== Hydrophobic metabolites in Manzanillo olives (Olea europaea) from grocery stores ==

Manzanillo olives bought at grocery stores were freeze-dried and ground to powder. The authors did no processing of their own, but table olives are normally cured or brined before sale. Non-polar compounds were measured by reversed-phase liquid chromatography–mass spectrometry in positive ion mode.

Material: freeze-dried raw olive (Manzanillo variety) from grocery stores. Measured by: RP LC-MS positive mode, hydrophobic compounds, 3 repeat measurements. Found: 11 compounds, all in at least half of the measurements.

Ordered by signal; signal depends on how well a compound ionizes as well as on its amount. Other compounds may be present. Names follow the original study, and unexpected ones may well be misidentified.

rank,compound
1,alpha-Tocopherol
2,Oleanolic acid
3,Luteolin
4,beta-Sitosterol
5,13-HODE or 9-HODE
6,PA 16:0_18:2 (tentative)
7,MGMG 18:3 (tentative)
8,Pheophorbide A
9,PA 16:0_18:3 (tentative)
10,PG 16:0_18:1
11,Palmitoyl ethanolamide

Alpha-tocopherol and the pentacyclic triterpene oleanolic acid are prominent, as is the flavone luteolin, all well-known constituents of olive fruit. Commercial curing can change phenolic and lipid content compared with fresh fruit.